# MPP6 (M-phase phosphoprotein 6 homolog) in Saccharomyces cerevisiae

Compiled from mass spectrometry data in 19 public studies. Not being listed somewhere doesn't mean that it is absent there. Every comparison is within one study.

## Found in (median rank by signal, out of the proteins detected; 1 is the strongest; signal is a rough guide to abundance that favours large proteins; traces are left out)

* cultured cells  no. 2100 of 3800 (14 studies, middle half 1900 to 2500)

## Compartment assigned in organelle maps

* nucleus  yeast cells

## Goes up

* prior heat shock vs no heat shock, 1 h glucose starvation, in haploid Saccharomyces cerevisiae cells grown in SCD medium: 1.5x (n=4)

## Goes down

* Zeocin vs untreated, in arp8 deletion cells, in whole-cell extract of alpha-factor G1-arrested Saccharomyces cerevisiae cells: 1.4x (n=3)

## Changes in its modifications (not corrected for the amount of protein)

* S150 phosphorylation (P53725): 8 days of starvation vs exponential growth, both untreated, in Saccharomyces cerevisiae cells grown in SD medium: 2.3x lower (n=3)
* S150 phosphorylation (P53725): heat shock vs exponential growth, both untreated, in Saccharomyces cerevisiae cells grown in SD medium: 4x higher (n=3)
* S150 phosphorylation (P53725): starvation vs exponential growth, in Saccharomyces cerevisiae BY4741 cells: 7.1x lower (n=2)
* S34 phosphorylation (P53725): nitrogen starvation vs exponential growth, wild type, in Saccharomyces cerevisiae wild-type cells grown in synthetic dextrose complete medium: 4.7x lower (n=6)
* S42 phosphorylation (P53725): starvation vs exponential growth, in Saccharomyces cerevisiae BY4741 cells: quantified only in Exponential (n=2)